## Plasma extracellular vesicle proteins in human patients with severe burn injury versus healthy donors

Extracellular vesicles, mainly microvesicles, were pelleted by centrifugation from the plasma of patients with burns covering more than 20% of total body surface area, sampled within 72 hours of injury, and from healthy donors. Severe burns trigger a systemic inflammatory and acute phase response, in which the liver releases proteins such as C-reactive protein into the blood.

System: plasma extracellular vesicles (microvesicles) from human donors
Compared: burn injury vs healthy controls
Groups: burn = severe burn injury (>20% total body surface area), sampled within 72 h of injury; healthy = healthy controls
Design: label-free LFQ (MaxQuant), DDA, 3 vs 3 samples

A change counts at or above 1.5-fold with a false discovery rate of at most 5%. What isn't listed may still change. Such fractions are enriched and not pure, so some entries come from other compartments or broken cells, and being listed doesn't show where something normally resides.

Of 219 proteins tested, 4 were higher and none lower in “burn” than in “healthy”.

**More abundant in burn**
symbol	factor	consistent replicates	q
LGALS3BP	61-fold	2/2	0.04

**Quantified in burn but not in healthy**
symbol	replicates detected
CRP	3/3
LTF	3/3
FABP5	3/3

C-reactive protein, the classic acute phase marker, was detected only in vesicles from burn patients. So were lactotransferrin, a neutrophil granule protein, and fatty acid-binding protein 5. Galectin-3-binding protein, an interferon-inducible glycoprotein, was also much higher. Patients and healthy donors differ in more than the injury itself, including hospital treatment and fluid resuscitation, and few individuals were compared.